ALDH3A2 – Aldehyde dehydrogenase, Gallus gallus

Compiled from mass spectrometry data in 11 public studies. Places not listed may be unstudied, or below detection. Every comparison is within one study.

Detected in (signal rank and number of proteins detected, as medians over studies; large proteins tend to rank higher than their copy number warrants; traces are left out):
• liver [#380 of 3300 (2 studies, 220 to 540)]
• bursa of Fabricius (Gallus gallus with Reticuloendotheliosis virus) [#890 of 5600 (1 study)]
• skeletal muscle [#460 of 1000 (1 study)]
• embryonic fibroblasts [#1200 of 2300 (1 study)]
• chondrogenic micromass culture [#2500 of 5900 (1 study)]
• DT40 cells [#2300 of 5100 (2 studies, 2000 to 2600)]
• midbrain [#2900 of 5800 (1 study)]
• brain [#3600 of 6300 (1 study)]

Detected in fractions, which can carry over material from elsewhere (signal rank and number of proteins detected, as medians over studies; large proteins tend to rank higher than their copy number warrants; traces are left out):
• pectoralis major muscle, sarcoplasmic reticulum [#490 of 1700 (1 study)]

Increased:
• day 15 vs day 1 of chondrogenic culture [chondrogenic micromass cultures from chicken embryonic limb bud chondroprogenitor cells]: 2x (n=3)
• day 6 vs day 1 of chondrogenic culture [chondrogenic micromass cultures from chicken embryonic limb bud chondroprogenitor cells]: 1.7x (n=3)

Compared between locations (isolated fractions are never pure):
• migrasomes (collagen) vs cell body [Gallus gallus embryo cells]: 3.7x higher (n=3)